# CTSZ (Cathepsin Z), Macaca mulatta

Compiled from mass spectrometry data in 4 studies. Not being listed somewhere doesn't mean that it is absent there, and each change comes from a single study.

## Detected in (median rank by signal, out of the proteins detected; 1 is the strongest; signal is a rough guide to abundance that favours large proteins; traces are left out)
* kidney  rank 320 of 5900 (1 study)
* seminal plasma  rank 170 of 1600 (1 study)
* spleen  rank 480 of 6400 (1 study)
* cecum  rank 620 of 6500 (1 study)
* thyroid gland  rank 580 of 5000 (1 study)
* duodenum  rank 790 of 5900 (1 study)
* ileocecum  rank 760 of 5300 (1 study)
* cerebrospinal fluid  rank 290 of 750 (1 study)
* liver  rank 780 of 4900 (1 study)
* heart  rank 1100 of 3300 (1 study)
* adrenal gland  rank 1800 of 7100 (1 study)
* lung  rank 1800 of 6200 (1 study)
* stomach  rank 1900 of 6600 (1 study)
* aortic arch  rank 1700 of 4800 (1 study)
* thymus  rank 2000 of 6800 (1 study)
* carotid artery  rank 1800 of 4500 (1 study)
* femoral artery  rank 1600 of 3500 (1 study)
* uterus  rank 2100 of 4800 (1 study)
* facial skin  rank 1900 of 3400 (1 study)
* fallopian tube  rank 3100 of 6400 (1 study)
* ovary  rank 3000 of 4400 (1 study)
* pituitary gland  rank 3800 of 7200 (1 study)
* pancreas  rank 3600 of 5300 (1 study)

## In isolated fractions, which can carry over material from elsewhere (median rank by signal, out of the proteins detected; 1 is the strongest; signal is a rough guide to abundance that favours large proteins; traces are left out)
* amniotic fluid, depleted of abundant proteins  rank 190 of 1300 (1 study)

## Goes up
* elderly (23-27 years) vs juvenile (3 years) [ovary of female rhesus macaques]: 3.4x (n=4)